== Cell division protein SepF (MMP1643), Methanococcus maripaludis ==

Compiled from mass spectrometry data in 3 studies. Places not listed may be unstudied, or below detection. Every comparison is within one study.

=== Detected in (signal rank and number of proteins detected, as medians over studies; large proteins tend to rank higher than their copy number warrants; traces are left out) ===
- cultured cells (Methanococcus maripaludis with Desulfovibrio vulgaris)  no. 330 of 3000 (1 study)
- cultured cells  no. 220 of 730 (3 studies, 170 to 250)

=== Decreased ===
- syntrophic coculture of Methanococcus maripaludis and Desulfovibrio vulgaris | HR2 coculture sample 1000 vs ancestral coculture | 1.8x (n=5)